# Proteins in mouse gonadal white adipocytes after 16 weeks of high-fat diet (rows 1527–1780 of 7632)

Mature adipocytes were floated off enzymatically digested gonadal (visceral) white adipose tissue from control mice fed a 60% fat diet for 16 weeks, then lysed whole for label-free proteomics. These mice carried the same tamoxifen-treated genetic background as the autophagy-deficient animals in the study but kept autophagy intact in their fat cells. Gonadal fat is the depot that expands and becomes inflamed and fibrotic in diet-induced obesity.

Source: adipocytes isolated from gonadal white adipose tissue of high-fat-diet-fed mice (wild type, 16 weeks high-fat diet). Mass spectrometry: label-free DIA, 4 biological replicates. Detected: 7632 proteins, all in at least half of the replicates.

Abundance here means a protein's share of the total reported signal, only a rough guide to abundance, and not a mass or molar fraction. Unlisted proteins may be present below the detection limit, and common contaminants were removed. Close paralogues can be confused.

| rank | symbol | protein id | protein | amount (ppm) |
| --- | --- | --- | --- | --- |
| 1527 | Eif4b | Q8BGD9 | Eukaryotic translation initiation factor 4B | 78 |
| 1528 | Tnpo1 | Q8BFY9 | Transportin-1 | 78 |
| 1529 | Kpna1 | Q60960 | Importin subunit alpha-5 | 78 |
| 1530 | Folr2 | Q05685 | Folate receptor beta | 78 |
| 1531 | Htatip2 | Q9Z2G9 | Protein HTATIP2 | 78 |
| 1532 | Smap2 | Q7TN29 | Stromal membrane-associated protein 2 | 78 |
| 1533 | Celf2 | Q9Z0H4 | CUGBP Elav-like family member 2 | 78 |
| 1534 | Mydgf | Q9CPT4 | Myeloid-derived growth factor | 78 |
| 1535 | Hk1 | P17710 | Hexokinase-1 | 78 |
| 1536 | Hsd17b8 | P50171 | (3R)-3-hydroxyacyl-CoA dehydrogenase | 77 |
| 1537 | Mtarc1 | Q9CW42 | Mitochondrial amidoxime-reducing component 1 | 77 |
| 1538 | Gss | P51855 | Glutathione synthetase | 77 |
| 1539 | Pdlim5 | Q8CI51 | PDZ and LIM domain protein 5 | 77 |
| 1540 | Pcmt1 | P23506 | Protein-L-isoaspartate(D-aspartate) O-methyltransferase | 77 |
| 1541 | Ezr | P26040 | Ezrin | 77 |
| 1542 | Rida | P52760 | 2-iminobutanoate/2-iminopropanoate deaminase | 77 |
| 1543 | Cops2 | P61202 | COP9 signalosome complex subunit 2 | 77 |
| 1544 | Fkbp8 | O35465 | Peptidyl-prolyl cis-trans isomerase FKBP8 | 77 |
| 1545 | Ddx6 | P54823 | Probable ATP-dependent RNA helicase DDX6 | 77 |
| 1546 | Nutf2 | P61971 | Nuclear transport factor 2 | 77 |
| 1547 | Efr3a | Q8BG67 | Protein EFR3 homolog A | 77 |
| 1548 | Vti1b | O88384 | Vesicle transport through interaction with t-SNAREs homolog 1B | 77 |
| 1549 | Smarcc2 | Q6PDG5 | SWI/SNF complex subunit SMARCC2 | 77 |
| 1550 | Lima1 | Q9ERG0 | LIM domain and actin-binding protein 1 | 77 |
| 1551 | Pacsin2 | Q9WVE8 | Protein kinase C and casein kinase substrate in neurons protein 2 | 77 |
| 1552 | Skic2 | Q6NZR5 | Superkiller complex protein 2 | 77 |
| 1553 | Pam16 | Q9CQV1 | Mitochondrial import inner membrane translocase subunit TIM16 | 77 |
| 1554 | Isg15 | Q64339 | Ubiquitin-like protein ISG15 | 77 |
| 1555 | Mbnl1 | Q9JKP5 | Muscleblind-like protein 1 | 77 |
| 1556 | Scamp3 | O35609 | Secretory carrier-associated membrane protein 3 | 76 |
| 1557 | Fis1 | Q9CQ92 | Mitochondrial fission 1 protein | 76 |
| 1558 | Psmd5 | Q8BJY1 | 26S proteasome non-ATPase regulatory subunit 5 | 76 |
| 1559 | Tmco1 | Q921L3 | Calcium load-activated calcium channel | 76 |
| 1560 | Cd180 | Q62192 | CD180 antigen | 76 |
| 1561 | Acad8 | Q9D7B6 | Isobutyryl-CoA dehydrogenase, mitochondrial | 76 |
| 1562 | Trmt112 | Q9DCG9 | Multifunctional methyltransferase subunit TRM112-like protein | 76 |
| 1563 | Man2b1 | O09159 | Lysosomal alpha-mannosidase | 76 |
| 1564 | Gal3st4 | E9Q7N6 | Galactose-3-O-sulfotransferase 4 | 76 |
| 1565 | Sdhc | Q9CZB0 | Succinate dehydrogenase cytochrome b560 subunit, mitochondrial | 76 |
| 1566 | Atad3a | Q925I1 | ATPase family AAA domain-containing protein 3A | 76 |
| 1567 | Dysf | Q9ESD7 | Dysferlin | 76 |
| 1568 | Gal3st2 | Q6XQH0 | Galactose-3-O-sulfotransferase 2 | 75 |
| 1569 | Tinagl1 | Q99JR5 | Tubulointerstitial nephritis antigen-like | 75 |
| 1570 | Elmo1 | Q8BPU7 | Engulfment and cell motility protein 1 | 75 |
| 1571 | Gpx7 | Q99LJ6 | Glutathione peroxidase 7 | 75 |
| 1572 | Snrpd3 | P62320 | Small nuclear ribonucleoprotein Sm D3 | 75 |
| 1573 | Got1 | P05201 | Aspartate aminotransferase, cytoplasmic | 75 |
| 1574 | Myl1 | P05977 | Myosin light chain 1/3, skeletal muscle isoform | 75 |
| 1575 | Sqor | Q9R112 | Sulfide:quinone oxidoreductase, mitochondrial | 75 |
| 1576 | Cspg4 | Q8VHY0 | Chondroitin sulfate proteoglycan 4 | 74 |
| 1577 | Plpbp | Q9Z2Y8 | Pyridoxal phosphate homeostasis protein | 74 |
| 1578 | Tbcb | Q9D1E6 | Tubulin-folding cofactor B | 74 |
| 1579 | Atg7 | Q9D906 | Ubiquitin-like modifier-activating enzyme ATG7 | 74 |
| 1580 | Btf3 | Q64152 | Transcription factor BTF3 | 74 |
| 1581 | Spcs2 | Q9CYN2 | Signal peptidase complex subunit 2 | 74 |
| 1582 | Dynll1 | P63168 | Dynein light chain 1, cytoplasmic | 74 |
| 1583 | Man2a1 | P27046 | Alpha-mannosidase 2 | 74 |
| 1584 | Erh | P84089 | Enhancer of rudimentary homolog | 74 |
| 1585 | Slc7a10 | P63115 | Asc-type amino acid transporter 1 | 74 |
| 1586 | Ncf2 | O70145 | Neutrophil cytosol factor 2 | 74 |
| 1587 | Raly | Q64012 | RNA-binding protein Raly | 74 |
| 1588 | Retn | Q99P87 | Resistin | 74 |
| 1589 | Ddhd2 | Q80Y98 | Triacylglycerol hydrolase DDHD2 | 74 |
| 1590 | Pdk4 | O70571 | [Pyruvate dehydrogenase (acetyl-transferring)] kinase isozyme 4, mitochondrial | 74 |
| 1591 | Sec24c | G3X972 | SEC24 homolog C, COPII coat complex component | 74 |
| 1592 | Pigs | Q6PD26 | GPI-anchor transamidase component PIGS | 74 |
| 1593 | Rbbp9 | O88851 | Serine hydrolase RBBP9 | 74 |
| 1594 | Hk2 | O08528 | Hexokinase-2 | 74 |
| 1595 | Mta2 | Q9R190 | Metastasis-associated protein MTA2 | 74 |
| 1596 | Syk | P48025 | Tyrosine-protein kinase SYK | 74 |
| 1597 | Cpa3 | P15089 | Mast cell carboxypeptidase A | 74 |
| 1598 | Elmod2 | Q8BGF6 | ELMO domain-containing protein 2 | 73 |
| 1599 | Igkc | P01837 | Immunoglobulin kappa constant | 73 |
| 1600 | U2af2 | P26369 | Splicing factor U2AF 65 kDa subunit | 73 |
| 1601 | Rhot1 | Q8BG51 | Mitochondrial Rho GTPase 1 | 73 |
| 1602 | Lrch4 | Q921G6 | Leucine-rich repeat and calponin homology domain-containing protein 4 | 73 |
| 1603 | Hnrnpdl | Q9Z130 | Heterogeneous nuclear ribonucleoprotein D-like | 73 |
| 1604 | Bckdha | P50136 | 2-oxoisovalerate dehydrogenase subunit alpha, mitochondrial | 73 |
| 1605 | Flnc | Q8VHX6 | Filamin-C | 73 |
| 1606 | Babam1 | Q3UI43 | BRISC and BRCA1-A complex member 1 | 73 |
| 1607 | Aldoart2 | A6ZI47 | Fructose-bisphosphate aldolase | 73 |
| 1608 | Pcnp | Q6P8I4 | PEST proteolytic signal-containing nuclear protein | 73 |
| 1609 | Anp32e | P97822 | Acidic leucine-rich nuclear phosphoprotein 32 family member E | 73 |
| 1610 | Caprin1 | Q60865 | Caprin-1 | 73 |
| 1611 | H2-Aa | P14434 | H-2 class II histocompatibility antigen, A-B alpha chain | 73 |
| 1612 | Cyba | Q61462 | Cytochrome b-245 light chain | 73 |
| 1613 | B3glct | Q8BHT6 | Beta-1,3-glucosyltransferase | 73 |
| 1614 | Pura | P42669 | Transcriptional activator protein Pur-alpha | 73 |
| 1615 | Mapk14 | P47811 | Mitogen-activated protein kinase 14 | 72 |
| 1616 | Eif4a3 | Q91VC3 | Eukaryotic initiation factor 4A-III | 72 |
| 1617 | Ykt6 | Q9CQW1 | Synaptobrevin homolog YKT6 | 72 |
| 1618 | Eif1ax | Q8BMJ3 | Eukaryotic translation initiation factor 1A, X-chromosomal | 72 |
| 1619 | Litaf | Q9JLJ0 | Lipopolysaccharide-induced tumor necrosis factor-alpha factor homolog | 72 |
| 1620 | Cox17 | P56394 | Cytochrome c oxidase copper chaperone | 72 |
| 1621 | Atl2 | Q6PA06 | Atlastin-2 | 72 |
| 1622 | Eif3m | Q99JX4 | Eukaryotic translation initiation factor 3 subunit M | 72 |
| 1623 | Alg2 | Q9DBE8 | Alpha-1,3/1,6-mannosyltransferase ALG2 | 72 |
| 1624 | Serpina1a | P07758 | Alpha-1-antitrypsin 1-1 | 72 |
| 1625 | Sap18 | O55128 | Histone deacetylase complex subunit SAP18 | 72 |
| 1626 | Clptm1 | Q8VBZ3 | Putative lipid scramblase CLPTM1 | 72 |
| 1627 | Lpin1 | Q91ZP3 | Phosphatidate phosphatase LPIN1 | 72 |
| 1628 | Sf3b2 | Q3UJB0 | Splicing factor 3B subunit 2 | 72 |
| 1629 | Mmp12 | P34960 | Macrophage metalloelastase | 72 |
| 1630 | Pdcd6 | P12815 | Programmed cell death protein 6 | 72 |
| 1631 | Slc25a22 | Q9D6M3 | Mitochondrial glutamate carrier 1 | 72 |
| 1632 | Pfkl | P12382 | ATP-dependent 6-phosphofructokinase, liver type | 72 |
| 1633 | Uba2 | Q9Z1F9 | SUMO-activating enzyme subunit 2 | 72 |
| 1634 | Fry | E9Q8I9 | Protein furry homolog | 72 |
| 1635 | Galnt2 | Q6PB93 | Polypeptide N-acetylgalactosaminyltransferase 2 | 72 |
| 1636 | Tfeb | Q9R210 | Transcription factor EB | 72 |
| 1637 | Sarnp | Q9D1J3 | SAP domain-containing ribonucleoprotein | 72 |
| 1638 | Lrrfip2 | Q91WK0 | Leucine-rich repeat flightless-interacting protein 2 | 72 |
| 1639 | Acbd3 | Q8BMP6 | Golgi resident protein GCP60 | 71 |
| 1640 | Tbxas1 | P36423 | Thromboxane-A synthase | 71 |
| 1641 | Acox3 | Q9EPL9 | Peroxisomal acyl-coenzyme A oxidase 3 | 71 |
| 1642 | Ddah2 | Q99LD8 | Putative hydrolase DDAH2 | 71 |
| 1643 | Stoml2 | Q99JB2 | Stomatin-like protein 2, mitochondrial | 71 |
| 1644 | Ndufb3 | Q9CQZ6 | NADH dehydrogenase [ubiquinone] 1 beta subcomplex subunit 3 | 71 |
| 1645 | Tradd | Q3U0V2 | Tumor necrosis factor receptor type 1-associated DEATH domain protein | 71 |
| 1646 | Emc4 | Q9CZX9 | ER membrane protein complex subunit 4 | 71 |
| 1647 | Arhgef7 | Q9ES28 | Rho guanine nucleotide exchange factor 7 | 71 |
| 1648 | Farsa | Q8C0C7 | Phenylalanine--tRNA ligase alpha subunit | 71 |
| 1649 | Cbr3 | Q8K354 | Carbonyl reductase [NADPH] 3 | 71 |
| 1650 | Dcakd | Q8BHC4 | Dephospho-CoA kinase domain-containing protein | 71 |
| 1651 | Wasf2 | Q8BH43 | Actin-binding protein WASF2 | 70 |
| 1652 | Trip11 | E9Q512 | Thyroid hormone receptor interactor 11 | 70 |
| 1653 | Hnrnph2 | P70333 | Heterogeneous nuclear ribonucleoprotein H2 | 70 |
| 1654 | Cd84 | Q18PI6 | SLAM family member 5 | 70 |
| 1655 | Gba1 | P17439 | Lysosomal acid glucosylceramidase | 70 |
| 1656 | Aspn | Q99MQ4 | Asporin | 70 |
| 1657 | Tomm34 | Q9CYG7 | Mitochondrial import receptor subunit TOM34 | 70 |
| 1658 | Gls | D3Z7P3 | Glutaminase kidney isoform, mitochondrial | 70 |
| 1659 | Matn1 | P51942 | Matrilin-1 | 70 |
| 1660 | Clint1 | Q99KN9 | Clathrin interactor 1 | 70 |
| 1661 | Aup1 | P70295 | Lipid droplet-regulating VLDL assembly factor AUP1 | 70 |
| 1662 | Gypc | Q78HU7 | Glycophorin-C | 70 |
| 1663 | Tpp2 | Q64514 | Tripeptidyl-peptidase 2 | 70 |
| 1664 | Ndufb9 | Q9CQJ8 | NADH dehydrogenase [ubiquinone] 1 beta subcomplex subunit 9 | 70 |
| 1665 | Pin1 | Q9QUR7 | Peptidyl-prolyl cis-trans isomerase NIMA-interacting 1 | 70 |
| 1666 | Cbx3 | P23198 | Chromobox protein homolog 3 | 70 |
| 1667 | Mtx1 | P47802 | Metaxin-1 | 70 |
| 1668 | Nit1 | Q8VDK1 | Deaminated glutathione amidase | 70 |
| 1669 | Tomm70 | Q9CZW5 | Mitochondrial import receptor subunit TOM70 | 69 |
| 1670 | Abhd14b | Q8VCR7 | Putative protein-lysine deacylase ABHD14B | 69 |
| 1671 | Ampd2 | Q9DBT5 | AMP deaminase 2 | 69 |
| 1672 | Ppp1cc | P63087 | Serine/threonine-protein phosphatase PP1-gamma catalytic subunit | 69 |
| 1673 | Fscn1 | Q61553 | Fascin | 69 |
| 1674 | Pitrm1 | Q8K411 | Presequence protease, mitochondrial | 69 |
| 1675 | Pef1 | Q8BFY6 | Peflin | 69 |
| 1676 | Emc2 | Q9CRD2 | ER membrane protein complex subunit 2 | 69 |
| 1677 | Ca1 | P13634 | Carbonic anhydrase 1 | 69 |
| 1678 | Plaa | P27612 | Phospholipase A-2-activating protein | 69 |
| 1679 | Timm10 | P62073 | Mitochondrial import inner membrane translocase subunit Tim10 | 69 |
| 1680 | Rmdn1 | Q9DCV4 | Regulator of microtubule dynamics protein 1 | 69 |
| 1681 | Shmt2 | Q9CZN7 | Serine hydroxymethyltransferase, mitochondrial | 69 |
| 1682 | Brox | Q8K2Q7 | BRO1 domain-containing protein BROX | 69 |
| 1683 | Rab8a | P55258 | Ras-related protein Rab-8A | 69 |
| 1684 | Dglucy | Q8BH86 | D-glutamate cyclase, mitochondrial | 69 |
| 1685 | Gng11 | P61953 | Guanine nucleotide-binding protein G(I)/G(S)/G(O) subunit gamma-11 | 69 |
| 1686 | Cyp4v2 | Q9DBW0 | Cytochrome P450 4V2 | 68 |
| 1687 | Dync1li2 | Q6PDL0 | Cytoplasmic dynein 1 light intermediate chain 2 | 68 |
| 1688 | Dpep1 | P31428 | Dipeptidase 1 | 68 |
| 1689 | Srgap2 | Q91Z67 | SLIT-ROBO Rho GTPase-activating protein 2 | 68 |
| 1690 | Sort1 | Q6PHU5 | Sortilin | 68 |
| 1691 | Vps25 | Q9CQ80 | Vacuolar protein-sorting-associated protein 25 | 68 |
| 1692 | Ecpas | Q6PDI5 | Proteasome adapter and scaffold protein ECM29 | 68 |
| 1693 | Dhx15 | O35286 | ATP-dependent RNA helicase DHX15 | 68 |
| 1694 | Nenf | Q9CQ45 | Neudesin | 68 |
| 1695 | Hexa | P29416 | Beta-hexosaminidase subunit alpha | 68 |
| 1696 | Strap | Q9Z1Z2 | Serine-threonine kinase receptor-associated protein | 68 |
| 1697 | Ctnna1 | P26231 | Catenin alpha-1 | 68 |
| 1698 | Pex3 | Q9QXY9 | Peroxisomal biogenesis factor 3 | 68 |
| 1699 | Plpp3 | Q99JY8 | Phospholipid phosphatase 3 | 68 |
| 1700 | Eif3d | O70194 | Eukaryotic translation initiation factor 3 subunit D | 68 |
| 1701 | Prnp | P04925 | Major prion protein | 68 |
| 1702 | Hnrnpul1 | Q8VDM6 | Heterogeneous nuclear ribonucleoprotein U-like protein 1 | 68 |
| 1703 | Ly6e | Q64253 | Lymphocyte antigen 6E | 67 |
| 1704 | Abce1 | P61222 | ATP-binding cassette sub-family E member 1 | 67 |
| 1705 | Ap2a1 | P17426 | AP-2 complex subunit alpha-1 | 67 |
| 1706 | Lbr | Q3U9G9 | Delta(14)-sterol reductase LBR | 67 |
| 1707 | Amdhd2 | Q8JZV7 | N-acetylglucosamine-6-phosphate deacetylase | 67 |
| 1708 | Tmem135 | Q9CYV5 | Transmembrane protein 135 | 67 |
| 1709 | Rab21 | P35282 | Ras-related protein Rab-21 | 67 |
| 1710 | Api5 | O35841 | Apoptosis inhibitor 5 | 67 |
| 1711 | Dnaja1 | P63037 | DnaJ homolog subfamily A member 1 | 67 |
| 1712 | Ifitm2 | Q99J93 | Interferon-induced transmembrane protein 2 | 67 |
| 1713 | Psmb10 | O35955 | Proteasome subunit beta type-10 | 67 |
| 1714 | Mgat1 | P27808 | Alpha-1,3-mannosyl-glycoprotein 2-beta-N-acetylglucosaminyltransferase | 67 |
| 1715 | Arrb1 | Q8BWG8 | Beta-arrestin-1 | 67 |
| 1716 | Dbnl | Q62418 | Drebrin-like protein | 67 |
| 1717 | Soat1 | Q61263 | Sterol O-acyltransferase 1 | 67 |
| 1718 | Postn | Q62009 | Periostin | 67 |
| 1719 | Txlna | Q6PAM1 | Alpha-taxilin | 67 |
| 1720 | Arpp19 | P56212 | cAMP-regulated phosphoprotein 19 | 67 |
| 1721 | Aqp7 | O54794 | Aquaporin-7 | 67 |
| 1722 | Esam | Q925F2 | Endothelial cell-selective adhesion molecule | 66 |
| 1723 | Dnm1l | Q8K1M6 | Dynamin-1-like protein | 66 |
| 1724 | Snx12 | O70493 | Sorting nexin-12 | 66 |
| 1725 | Actl6a | Q9Z2N8 | Actin-like protein 6A | 66 |
| 1726 | Rdh14 | Q9ERI6 | Retinol dehydrogenase 14 | 66 |
| 1727 | Mpc1 | P63030 | Mitochondrial pyruvate carrier 1 | 66 |
| 1728 | Cybb | Q61093 | NADPH oxidase 2 | 66 |
| 1729 | Eif5 | P59325 | Eukaryotic translation initiation factor 5 | 66 |
| 1730 | Pttg1ip | Q8R143 | Pituitary tumor-transforming gene 1 protein-interacting protein | 66 |
| 1731 | Ptges | Q9JM51 | Prostaglandin E synthase | 66 |
| 1732 | Dctn3 | Q9Z0Y1 | Dynactin subunit 3 | 66 |
| 1733 | Stat6 | P52633 | Signal transducer and transcription activator 6 | 66 |
| 1734 | Cnpy4 | Q8BQ47 | Protein canopy homolog 4 | 66 |
| 1735 | Mpeg1 | A1L314 | Macrophage-expressed gene 1 protein | 66 |
| 1736 | Necap2 | Q9D1J1 | Adaptin ear-binding coat-associated protein 2 | 66 |
| 1737 | Rap2c | Q8BU31 | Ras-related protein Rap-2c | 66 |
| 1738 | Dek | Q7TNV0 | Protein DEK | 66 |
| 1739 | Palmd | Q9JHU2 | Palmdelphin | 66 |
| 1740 | Fen1 | P39749 | Flap endonuclease 1 | 65 |
| 1741 | Gspt1 | Q8R050 | Eukaryotic peptide chain release factor GTP-binding subunit ERF3A | 65 |
| 1742 | Gpd2 | Q64521 | Glycerol-3-phosphate dehydrogenase, mitochondrial | 65 |
| 1743 | Tmem254 | P0DN89 | Transmembrane protein 254 | 65 |
| 1744 | Uchl5 | Q9WUP7 | Ubiquitin carboxyl-terminal hydrolase isozyme L5 | 65 |
| 1745 | Gbe1 | Q9D6Y9 | 1,4-alpha-glucan-branching enzyme | 65 |
| 1746 | Gtf3c4 | Q8BMQ2 | General transcription factor 3C polypeptide 4 | 65 |
| 1747 | Gnl1 | P36916 | Guanine nucleotide-binding protein-like 1 | 65 |
| 1748 | Kbtbd3 | Q8BHI4 | Kelch repeat and BTB domain-containing protein 3 | 65 |
| 1749 | Bin1 | O08539 | Myc box-dependent-interacting protein 1 | 65 |
| 1750 | Mdp1 | Q9D967 | Magnesium-dependent phosphatase 1 | 65 |
| 1751 | Sod3 | O09164 | Extracellular superoxide dismutase [Cu-Zn] | 65 |
| 1752 | Zmpste24 | Q80W54 | CAAX prenyl protease 1 homolog | 65 |
| 1753 | Gmppb | Q8BTZ7 | Mannose-1-phosphate guanylyltransferase catalytic subunit beta | 65 |
| 1754 | Sec23b | Q9D662 | Protein transport protein Sec23B | 65 |
| 1755 | Hsbp1 | Q9CQZ1 | Heat shock factor-binding protein 1 | 65 |
| 1756 | Tma7 | Q8K003 | Translation machinery-associated protein 7 | 65 |
| 1757 | Arhgap18 | Q8K0Q5 | Rho GTPase-activating protein 18 | 65 |
| 1758 | Lgals12 | Q91VD1 | Galectin-12 | 64 |
| 1759 | Stxbp3 | Q60770 | Syntaxin-binding protein 3 | 64 |
| 1760 | Vps4b | P46467 | Vacuolar protein sorting-associated protein 4B | 64 |
| 1761 | Gga1 | Q8R0H9 | ADP-ribosylation factor-binding protein GGA1 | 64 |
| 1762 | Col4a3 | Q9QZS0 | Collagen alpha-3(IV) chain | 64 |
| 1763 | Gns | Q8BFR4 | N-acetylglucosamine-6-sulfatase | 64 |
| 1764 | Pfkp | Q9WUA3 | ATP-dependent 6-phosphofructokinase, platelet type | 64 |
| 1765 | Mars1 | Q68FL6 | Methionine--tRNA ligase, cytoplasmic | 64 |
| 1766 | Npepl1 | Q6NSR8 | Probable aminopeptidase NPEPL1 | 64 |
| 1767 | Snx9 | Q91VH2 | Sorting nexin-9 | 64 |
| 1768 | Cyb5r1 | Q9DB73 | NADH-cytochrome b5 reductase 1 | 64 |
| 1769 | Iars1 | Q8BU30 | Isoleucine--tRNA ligase, cytoplasmic | 64 |
| 1770 | Ighm | P01872 | Immunoglobulin heavy constant mu | 64 |
| 1771 | Trappc3 | O55013 | Trafficking protein particle complex subunit 3 | 64 |
| 1772 | Lamtor3 | O88653 | Ragulator complex protein LAMTOR3 | 64 |
| 1773 | Cd38 | P56528 | ADP-ribosyl cyclase/cyclic ADP-ribose hydrolase 1 | 64 |
| 1774 | Eno3 | P21550 | Beta-enolase | 64 |
| 1775 | Lyn | P25911 | Tyrosine-protein kinase Lyn | 64 |
| 1776 | Pla2g15 | Q8VEB4 | Lysosomal phospholipase A and acyltransferase | 64 |
| 1777 | Pdcd10 | Q8VE70 | Programmed cell death protein 10 | 64 |
| 1778 | Pakap | A2API8 | Paralemmin A kinase anchor protein | 64 |
| 1779 | Eif4g2 | Q62448 | Eukaryotic translation initiation factor 4 gamma 2 | 64 |
| 1780 | Mri1 | Q9CQT1 | Methylthioribose-1-phosphate isomerase | 64 |